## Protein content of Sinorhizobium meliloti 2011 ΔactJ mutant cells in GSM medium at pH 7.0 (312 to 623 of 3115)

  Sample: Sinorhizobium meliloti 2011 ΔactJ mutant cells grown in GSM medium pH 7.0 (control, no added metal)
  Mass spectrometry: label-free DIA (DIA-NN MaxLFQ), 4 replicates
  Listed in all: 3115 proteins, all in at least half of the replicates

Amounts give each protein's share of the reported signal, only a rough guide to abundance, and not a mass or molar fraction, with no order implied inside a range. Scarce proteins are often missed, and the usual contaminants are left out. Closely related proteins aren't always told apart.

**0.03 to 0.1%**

| gene | protein id | description |
| --- | --- | --- |
| aapP | Q92Q74 | Probable general L-amino acid transport ATP-binding ABC transporter |
| aatC | O87320 | Putative aminotransferase AatC |
| accB | Q92QK0 | Biotin carboxyl carrier protein of acetyl-CoA carboxylase |
| agpA | Q9X4Y1 | Periplasmic alpha-galactoside-binding protein |
| ald | Q92PV2 | Alanine dehydrogenase |
| argG | Q92L73 | Argininosuccinate synthase |
| argI1 | Q92LN4 | Arginase |
| argJ | Q92MJ1 | Arginine biosynthesis bifunctional protein ArgJ |
| argS | Q92Q31 | Arginine--tRNA ligase |
| aroB | Q92ME7 | 3-dehydroquinate synthase |
| aroQ | Q92QJ9 | 3-dehydroquinate dehydratase |
| aslA1 | Q92UC0 | Arylsulfatase protein |
| aspS | Q92QV4 | Aspartate--tRNA(Asp/Asn) ligase |
| atpF1 | Q92RM5 | ATP synthase subunit b 1 |
| azu1 | Q92Z32 | Pseudoazurin |
| bdhA | O86034 | D-beta-hydroxybutyrate dehydrogenase |
| carB | Q92PZ4 | Carbamoyl phosphate synthase large chain |
| cfa2 | Q92R41 | Cyclopropane-fatty-acyl-phospholipid synthase |
| cheY2 | Q7APF1 | Response regulators consisting of a CheY-like receiver domain and a winged-helix DNA-binding domain |
| clpX | Q92QQ2 | ATP-dependent Clp protease ATP-binding subunit ClpX |
| cobT | Q92MF2 | Probable Aerobic cobaltochelatase CobT subunit |
| cspA6 | Q92ZQ8 | CspA6 cold shock protein |
| cysI | Q92Q78 | Sulfite reductase |
| dak | Q92TP8 | Dihydroxyacetone (Glycerone) kinase protein |
| dapA | Q92R55 | 4-hydroxy-tetrahydrodipicolinate synthase |
| degP1 | Q52894 | Probable periplasmic serine endoprotease DegP-like |
| degP3 | Q92QE6 | Probable periplasmic serine endoprotease DegP-like |
| dhs | Q92PC1 | Phospho-2-dehydro-3-deoxyheptonate aldolase |
| dkgB | Q92RC6 | 2,5-diketo-D-gluconic acid reductase B |
| dme | O30807 | NAD-dependent malic enzyme |
| dppA2 | Q92N26 | Dipeptide binding periplasmic protein |
| engD | Q92N65 | Ribosome-binding ATPase YchF |
| exbD | Q92Q40 | Biopolymer transport protein ExbD |
| fabA | Q92SV8 | 3-hydroxydecanoyl-[acyl-carrier-protein] dehydratase |
| fabF | P56902 | 3-oxoacyl-[acyl-carrier-protein] synthase 2 |
| fabF2 | Q92P53 | Probable 3-oxoacyl-ACP synthase II |
| fabG | Q7APD8 | 3-oxoacyl-[acyl-carrier-protein] reductase |
| fbaB | Q92M78 | Fructose-bisphosphate aldolase |
| flaA | Q03841 | Flagellin A |
| flaB | Q03842 | Flagellin B |
| flgL | Q92RZ1 | Flagellin |
| folD2 | Q92RY3 | Bifunctional protein FolD 2 |
| frcC | Q7APG0 | Fructose ABC-type transport system, permease component |
| frcK | Q7APF8 | Fructose transport system kinase |
| gabD1 | Q92TE2 | Probable succinate-semialdehyde dehydrogenase |
| gabT | Q92V64 | 4-aminobutyrate aminotransferase protein |
| galD | Q92RN6 | Probable galactose dehydrogenase GalD |
| gatB | Q92QK5 | Aspartyl/glutamyl-tRNA(Asn/Gln) amidotransferase subunit B |
| gcd | Q92RB3 | Probable glucose dehydrogenase (Pyrroloquinoline-quinone) protein |
| gcvP | Q92Q11 | Glycine dehydrogenase (decarboxylating) |
| gcvT | Q92Q09 | aminomethyltransferase |
| gdhA | Q930S3 | Glutamate dehydrogenase |
| ggt | Q92TL4 | Glutathione hydrolase proenzyme |
| glcB | Q92TA4 | Malate synthase G |
| glgC | Q92M13 | Glucose-1-phosphate adenylyltransferase |
| glk | Q92T27 | Glucokinase |
| glmM | Q92M99 | Phosphoglucosamine mutase |
| gloA | Q92PM1 | Probable lactoylglutathione lyase methylglyoxalase |
| gltX | P15189 | Glutamate--tRNA ligase |
| gpt | Q92PU1 | Xanthine-guanine phosphoribosyltransferase |
| groEL2/groEL5 | P35470 | Chaperonin GroEL 2 |
| groEL5 | P35471 | Chaperonin GroEL 5 |
| gst8 | Q92L24 | Glutathione S-transferase |
| gyrA | Q92Q02 | DNA gyrase subunit A |
| hemB | Q92QU9 | Delta-aminolevulinic acid dehydratase |
| hflC | Q92NQ9 | Protein HflC |
| hflK | Q92NQ8 | Protein HflK |
| hipO1 | Q92MD6 | Hippurate hydrolase |
| hisS | Q92RR7 | Histidine--tRNA ligase |
| hmuV | Q92N13 | Hemin import ATP-binding protein HmuV |
| ihfB | Q92SJ7 | Integration host factor subunit beta |
| ilvD | Q92M28 | Dihydroxy-acid dehydratase |
| ilvE1 | Q92SX8 | Branched-chain-amino-acid aminotransferase |
| kdsA | Q92Q99 | 2-dehydro-3-deoxyphosphooctonate aldolase |
| lepA | Q92SU3 | Elongation factor 4 |
| lepB | Q92R48 | Signal peptidase I |
| leuS | Q92KW8 | Leucine--tRNA ligase |
| livG | Q92MX3 | Probable high-affinity branched-chain amino acid transport ATP-binding ABC transporter |
| lon | O69177 | Lon protease |
| lpxD | Q92Q47 | UDP-3-O-acylglucosamine N-acyltransferase |
| lspL | O54067 | Probable UDP-glucuronate 4-epimerase |
| lysA | Q92MG9 | Diaminopimelate decarboxylase |
| lysC | Q92MK3 | Aspartokinase |
| metAA | Q92L99 | Homoserine O-acetyltransferase |
| metH | Q92LQ0 | Methionine synthase |
| metN | Q92LX3 | Methionine import ATP-binding protein MetN |
| metZ | Q92S95 | O-succinylhomoserine sulfhydrylase |
| minC | Q92TY9 | Probable septum site-determining protein MinC |
| minE | Q92TZ1 | Cell division topological specificity factor |
| mocA | Q92NV6 | Oxidoreductase |
| mtbC | Q92P19 | Dimethylamine corrinoid protein |
| murB | Q92NM1 | UDP-N-acetylenolpyruvoylglucosamine reductase |
| nadE | Q92TY6 | NH(3)-dependent NAD(+) synthetase |
| nadE2 | Q92PC4 | Glutamine-dependent NAD(+) synthetase |
| nrdJ | Q92Q05 | Vitamin B12-dependent ribonucleotide reductase |
| nuoG1 | Q92QP6 | NADH-quinone oxidoreductase |
| nuoJ | Q92QP3 | NADH-quinone oxidoreductase subunit J |
| obg | Q92LB4 | GTPase Obg |
| ohrR | Q92MX6 | Organic hydroperoxide resistance transcriptional regulator |
| pepA | Q92QY7 | Probable cytosol aminopeptidase |
| pepF | Q92M57 | Oligoendopeptidase F |
| pgm | Q92M12 | Probable phosphoglucomutase (Glucose phosphomutase) |
| phaB | P50205 | Acetoacetyl-CoA reductase |
| phoH | Q92SI6 | Phosphate starvation-inducible protein PhoH, predicted ATPase |
| phoU | Q52989 | Phosphate-specific transport system accessory protein PhoU homolog |
| potF | Q92RX4 | Putrescine-binding periplasmic protein |
| ppdK | Q59754 | Pyruvate, phosphate dikinase |
| ppiD | Q92PS1 | Parvulin-like PPIase |
| proC | Q92N78 | Pyrroline-5-carboxylate reductase |
| proS | Q92QN2 | Proline--tRNA ligase |
| psuG | Q92PG0 | Pseudouridine-5'-phosphate glycosidase |
| purC | Q92PI3 | Phosphoribosylaminoimidazole-succinocarboxamide synthase |
| purH | Q92KX6 | Bifunctional purine biosynthesis protein PurH |
| purL | Q92PH7 | Phosphoribosylformylglycinamidine synthase subunit PurL |
| puuC | Q92MV4 | Gamma-glutamyl-gamma-aminobutyraldehyde dehydrogenase |
| pyrE | Q92SC6 | Orotate phosphoribosyltransferase |
| pyrG | Q92QA0 | CTP synthase |
| R00187 | O30498 | Putative pit accessory protein |
| R00383 | P25893 | Uncharacterized protein R00383 |
| R02526 | Q92MT4 | Putative D-xylulose reductase |
| R02753 | Q92M88 | Probable transcriptional regulatory protein R02753 |
| R02793 | Q92M59 | UPF0335 protein R02793 |
| RA0212 | Q930I4 | Histidinol dehydrogenase homolog |
| rbsK | Q92SH8 | Ribokinase |
| ribF | Q92RR1 | Riboflavin biosynthesis protein |
| rnd2 | Q92SU9 | Probable ribonuclease D |
| rpiA | Q92PB8 | Ribose-5-phosphate isomerase A |
| rpiB | Q92NH9 | Ribose 5-phosphate isomerase B |
| rplM | Q92QR4 | Large ribosomal subunit protein uL13 |
| rplN | Q92QG0 | Large ribosomal subunit protein uL14 |
| rpmC | Q92QG2 | Large ribosomal subunit protein uL29 |
| rpmF | Q92L25 | Large ribosomal subunit protein bL32 |
| rpmG | Q92QM4 | Large ribosomal subunit protein bL33 |
| rpmI | Q92ST2 | Large ribosomal subunit protein bL35 |
| rpoD | Q59753 | RNA polymerase sigma factor RpoD |
| rpoZ | Q92R52 | DNA-directed RNA polymerase subunit omega |
| rpsT | P48948 | Small ribosomal subunit protein bS20 |
| rpsU1 | Q9Z3S4 | Small ribosomal subunit protein bS21A |
| rsmC | Q92KT0 | Probable ribosomal RNA small subunit methyltransferase C |
| sdhA | Q92LI3 | Succinate dehydrogenase flavoprotein subunit |
| secB | Q92TE7 | Protein-export protein SecB |
| secD1 | Q92Q19 | Multifunctional fusion protein |
| SMa0134 | Q930X4 | General stress protein 17M-like domain-containing protein |
| SMa0252 | Q930R1 | TRAP-type periplasmic solute-binding protein |
| SMa0471 | Q930F1 | Type II toxin-antitoxin system RelB/DinJ family antitoxin |
| SMa1147 | Q92Z72 | UspA domain-containing protein |
| SMa1682 | Q92YF7 | Nonspecific acid phosphatase |
| SMa1755 | Q92YB5 | ABC transporter, periplasmic solute-binding protein |
| SMa1811 | Q92Y89 | Metallo-beta-lactamase domain-containing protein |
| SMa2061 | Q92XW4 | non-specific serine/threonine protein kinase |
| SMa2245 | Q92XN4 | Helicase ATP-binding domain-containing protein |
| SMc00131 | Q92PA1 | Transcription regulator AsnC family |
| SMc00136 | Q92PA5 | Dehydrogenase |
| SMc00145 | Q92K88 | Gamma-butyrobetaine hydroxylase-like N-terminal domain-containing protein |
| SMc00176 | Q92PD7 | Mce/MlaD domain-containing protein |
| SMc00242 | Q92PR4 | Hypothetical signal peptide protein |
| SMc00265 | Q92PP3 | Oxobutyric acid and 3-methyl oxovaleric acid ABC transporter, periplasmic solute-binding component |
| SMc00276 | Q92PN3 | Metallo-beta-lactamase domain-containing protein |
| SMc00332 | Q92KS8 | TIGR02300 family protein |
| SMc00374 | Q92SS1 | Oxidoreductase transmembrane protein |
| SMc00375 | Q92SS0 | Probable oxidoreductase |
| SMc00400 | Q92KS3 | Hypothetical signal peptide protein |
| SMc00410 | Q92SP0 | Probable NADH-ubiquinone oxidoreductase |
| SMc00451 | Q92RF6 | Probable processing protease |
| SMc00515 | Q92PJ8 | ATPase dynein-related AAA domain-containing protein |
| SMc00531 | Q92PL0 | ABC transporter ATP-binding protein |
| SMc00591 | Q92QY2 | Signal peptide protein |
| SMc00700 | Q92MF1 | Probable Aerobic cobaltochelatase CobS subunit |
| SMc00762 | Q92RY1 | Glutamine synthetase |
| SMc00824 | Q92KM1 | DUF937 domain-containing protein |
| SMc00861 | Q92KK7 | Hypothetical signal peptide protein |
| SMc00907 | Q92KL4 | Hypothetical transmembrane protein |
| SMc00910 | Q92RR2 | TIGR01459 family HAD-type hydrolase |
| SMc00951 | Q92PT7 | Periplasmic solute-binding protein |
| SMc01026 | Q92KD8 | Glyoxalase-like domain-containing protein |
| SMc01242 | Q92KD3 | Signal peptide protein |
| SMc01273 | Q92QE0 | S-formylglutathione hydrolase |
| SMc01429 | Q92NR7 | Oxidoreductase |
| SMc01450 | Q92K45 | Stringent starvation protein B |
| SMc01504 | Q92N10 | Receiver domain |
| SMc01573 | Q92NJ4 | Beta-lactamase hydrolase-like protein phosphatase-like domain-containing protein |
| SMc01593 | Q92N81 | Two-component response regulator |
| SMc01727 | Q92SG1 | Isocitrate lyase family protein |
| SMc01731 | Q92KR1 | AMP nucleosidase |
| SMc01760 | Q92KF9 | Hypothetical transmembrane protein |
| SMc01809 | Q92QQ9 | O-acetylhomoserine sulfhydrylase |
| SMc01943 | Q92MX8 | D-isomer specific 2-hydroxyacid dehydrogenase family protein |
| SMc01956 | Q92K03 | VOC domain-containing protein |
| SMc02044 | Q92K00 | Shikimate dehydrogenase |
| SMc02059 | Q92Q21 | Uncharacterized protein |
| SMc02071 | Q92Q29 | Beta-hexosaminidase |
| SMc02083 | Q92Q39 | Protein-L-isoaspartate O-methyltransferase |
| SMc02104 | Q92Q58 | GP-PDE domain-containing protein |
| SMc02155 | Q92KQ4 | ATP-binding protein |
| SMc02218 | Q92S94 | Deoxycytidine triphosphate deaminase |
| SMc02251 | Q92S71 | Aminotransferase |
| SMc02259 | Q92S63 | Periplasmic binding ABC transporter |
| SMc02338 | Q92MP7 | Sugar-binding periplasmic protein |
| SMc02396 | Q92R60 | Porin |
| SMc02407 | Q92R53 | NYN domain-containing protein |
| SMc02434 | Q92JZ8 | DUF4167 domain-containing protein |
| SMc02442 | Q92MJ9 | Hydrolase |
| SMc02485 | Q92LJ8 | Signal peptide protein |
| SMc02582 | Q92TA3 | YkuD domain-containing protein |
| SMc02703 | Q92N57 | ATPase |
| SMc02735 | Q92K12 | Uncharacterized protein |
| SMc02781 | Q92TE3 | NADH dehydrogenase/NAD |
| SMc02829 | Q92T33 | Taurine, valine, isoleucine and leucine ABC transporter, ATP-binding component |
| SMc02846 | Q92T17 | Sugar kinase |
| SMc02852 | Q92T12 | Succinyl-diaminopimelate desuccinylase |
| SMc02867 | Q92T03 | Efflux pump membrane transporter |
| SMc03131 | Q92LR8 | DL-2-aminoadipic acid ABC transporter, periplasmic solute-binding component |
| SMc03234 | Q92JU0 | Hypothetical transmembrane protein |
| SMc03744 | Q92K22 | Accessory factor UbiK family protein |
| SMc03832 | Q92L67 | Conserved hypothetical signal peptide protein |
| SMc03837 | Q92L63 | ATP-binding ABC transporter |
| SMc03877 | Q92L26 | ATP-dependent RNA helicase |
| SMc03880 | Q7APA2 | Polyhydroxyalkanoate and exopolysaccharide biosynthesis transcriptional regulator |
| SMc04049 | Q92M24 | Sulfite oxidase |
| SMc04056 | Q92M18 | Oxidoreductase |
| SMc04202 | Q92K63 | Hypothetical transmembrane protein |
| SMc04311 | Q92P29 | ABC transporter, substrate binding protein |
| SMc04336 | Q92P15 | Lectin-like protein BA14k |
| SMc04462 | Q92LZ4 | 2-hydroxyacid dehydrogenase |
| SMc05008 | B2RED6 | Hypothetical signal peptide protein |
| SM_b20259 | Q92WT0 | Dihydrodipicolinate synthase |
| SM_b20570 | Q926E3 | ABC transporter, periplasmic solute-binding protein |
| SM_b20811 | Q92VZ6 | Uncharacterized protein |
| SM_b20815 | Q92VZ2 | AsmA domain-containing protein |
| SM_b21007 | Q92UJ5 | Activator of Hsp90 ATPase homologue 1-like C-terminal domain-containing protein |
| SM_b21117 | Q92VK5 | Transcriptional regulator protein |
| SM_b21134 | Q92VI9 | Amino acid aldolase or racemase |
| SM_b21298 | Q92VA6 | Apple domain-containing protein |
| SM_b21304 | Q92VA0 | NG,NG-dimethylarginine dimethylaminohydrolase (Dimethylargininase) protein |
| SM_b21377 | Q926G6 | ABC transporter, periplasmic solute-binding protein |
| SM_b21431 | Q92U78 | Fe/B12 periplasmic-binding domain-containing protein |
| SM_b21691 | Q92TM7 | Alkanesulfonate monooxygenase |
| sufD | Q92PL1 | FeS assembly protein |
| syrB | O33685 | Transcriptional regulator SyrB |
| syrB3 | P58346 | Probable transcriptional regulator syrB3 |
| thuB | Q7ANR7 | ThuB |
| thuE | Q7ANS2 | ThuE, ABC transporter, periplasmic solute-binding protein |
| tme | O30808 | NADP-dependent malic enzyme |
| trpD | Q92PS0 | Anthranilate phosphoribosyltransferase |
| trpE(G) | P15395 | Anthranilate synthase |
| trpS | Q92SI9 | Tryptophan--tRNA ligase |
| upp | Q92T49 | Uracil phosphoribosyltransferase |
| xseB | Q92RI9 | Exodeoxyribonuclease 7 small subunit |

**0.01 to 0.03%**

| symbol | protein id | protein |
| --- | --- | --- |
| araA | Q926F4 | ABC transporter, periplasmic solute-binding protein |
| aroA | Q92SV5 | 3-phosphoshikimate 1-carboxyvinyltransferase |
| bfr | Q92LA7 | Bacterioferritin |
| clpA | Q92Q62 | Probable ATP-dependent CLP protease ATP-binding subunit |
| dapD | Q92SG5 | 2,3,4,5-tetrahydropyridine-2,6-dicarboxylate N-succinyltransferase |
| dcp | Q92KZ0 | Probable Peptidyl-dipeptidase Dcp |
| ddl | Q92NM4 | D-alanine--D-alanine ligase |
| degP2 | Q926C8 | Probable periplasmic serine endoprotease DegP-like |
| dgoK1 | Q92RN7 | Probable 2-dehydro-3-deoxygalactonokinase DgoK1 |
| dnaJ | Q92T07 | Chaperone protein DnaJ |
| folC | Q92TC6 | Dihydrofolate synthase/folylpolyglutamate synthase |
| gph1 | Q92PB7 | Phosphoglycolate phosphatase |
| ilvB1 | Q92S59 | Acetolactate synthase isozyme I large subunit |
| ilvH | Q92NR6 | Acetolactate synthase small subunit |
| livF | Q92MX4 | Probable high-affinity branched-chain amino acid transport ATP-binding ABC transporter |
| lldD | Q92SE6 | L-lactate dehydrogenase (Cytochrome) protein |
| metC | Q92Q70 | Probable cystathionine beta-lyase |
| mgsA | Q92T28 | Methylglyoxal synthase |
| murA | Q92S27 | UDP-N-acetylglucosamine 1-carboxyvinyltransferase |
| murE | Q92NL6 | UDP-N-acetylmuramoyl-L-alanyl-D-glutamate--2,6-diaminopimelate ligase |
| nodN2 | Q92M10 | Nodulation protein |
| ntrC | P10577 | DNA-binding transcriptional regulator NtrC |
| parC | Q59749 | DNA topoisomerase 4 subunit A |
| pmtA | Q92SN7 | Phospholipid N-methyltransferase |
| proA | Q92LB2 | Gamma-glutamyl phosphate reductase |
| pyrF | Q92SN8 | Orotidine 5'-phosphate decarboxylase |
| pyrH | Q92Q53 | Uridylate kinase |
| rimP | Q92SW6 | Ribosome maturation factor RimP |
| rph | Q92SK2 | Ribonuclease PH |
| SMa0247 | Q930R4 | Fumarylacetoacetase-like C-terminal domain-containing protein |
| SMa1375 | Q92YV8 | ABC transporter, periplasmic solute-binding protein |
| SMa1809 | Q92Y90 | Non-heme haloperoxidase |
| SMa2339 | Q92XI6 | Siderophore biosynthesis protein |
| SMc00141 | Q92K87 | OmpA-like domain-containing protein |
| SMc00385 | Q92SR0 | Cys-tRNA(Pro)/Cys-tRNA(Cys) deacylase |
| SMc00530 | Q92PK9 | Probable ABC transporter |
| SMc00933 | Q92RP5 | DUF2093 domain-containing protein |
| SMc01119 | Q92SI8 | Scaffold protein Nfu/NifU N-terminal domain-containing protein |
| SMc01130 | Q92SJ4 | Probable RNA methyltransferase, TrmH family |
| SMc01202 | Q92PY0 | Lipoprotein |
| SMc01324 | Q92QI4 | Sugar epimerase |
| SMc01490 | Q92NT3 | Uncharacterized protein |
| SMc01515 | Q92N18 | TonB C-terminal domain-containing protein |
| SMc01524 | Q92N25 | Dipeptidase |
| SMc01834 | Q92MY1 | Glutathione-dependent peroxiredoxin |
| SMc03207 | Q92LT4 | Fumarylacetoacetate hydrolase family protein |
| SMc03233 | Q92JU1 | Hypothetical transmembrane protein |
| SMc03872 | Q92JS0 | LysM domain-containing protein |
| SMc03935 | Q92M02 | Uncharacterized protein |
| SMc04342 | Q92P12 | Methyltransferase |
| SMc04411 | Q92KY1 | Membrane-bound lytic murein transglycosylase |
| SM_b20025 | Q92XD4 | Tripartite tricarboxylate transporter substrate binding protein BugD |
| SM_b20484 | Q92W79 | ABC transporter periplasmic sugar-binding protein |
| SM_b21260 | Q92VE2 | Mureinpeptideoligopeptide ABC transporter ATP-binding protein |
| SM_b21261 | Q926H1 | Mureinpeptideoligopeptide ABC transporter periplasmic solute-binding protein |
| soxB2 | Q92M04 | Sarcosine oxidase subunit B |
| surE | O08248 | 5'-nucleotidase SurE |
| tatB | Q92Q24 | Sec-independent protein translocase protein TatB |
| thrA | Q92PL9 | Homoserine dehydrogenase |
| tolB2 | Q92K94 | Probable periplasmic component of the Tol biopolymer transport system |
| trpB | Q92TC9 | Tryptophan synthase beta chain |
| tsaD | Q92LH8 | tRNA N6-adenosine threonylcarbamoyltransferase |
| uup | Q92L36 | ATP-binding protein Uup |
| valS | Q92Q37 | Valine--tRNA ligase |